Title: arginine--tRNA ligase (LOC100819533) in Glycine max

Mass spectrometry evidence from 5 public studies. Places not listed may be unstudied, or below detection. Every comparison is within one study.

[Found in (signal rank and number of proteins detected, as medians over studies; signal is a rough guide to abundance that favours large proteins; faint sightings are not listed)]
root [no. 1100 of 5500 (1 study)]
seed [no. 1100 of 3500 (1 study)]
leaf [no. 1600 of 7200 (1 study)]
radicle [no. 2100 of 3100 (1 study)]
alternative protein food [no. 2600 of 4300 (1 study)]